Title: Daphnia magna APZ42_024306 C-type lectin domain family 6 member A [A0A0N8D9R5]

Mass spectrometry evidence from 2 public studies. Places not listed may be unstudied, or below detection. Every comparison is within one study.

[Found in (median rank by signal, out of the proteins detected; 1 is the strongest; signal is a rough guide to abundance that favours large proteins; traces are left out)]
* whole body  no. 71 of 4400 (1 study)
* gut  no. 120 of 5000 (1 study)
* whole organism  no. 260 of 2300 (1 study)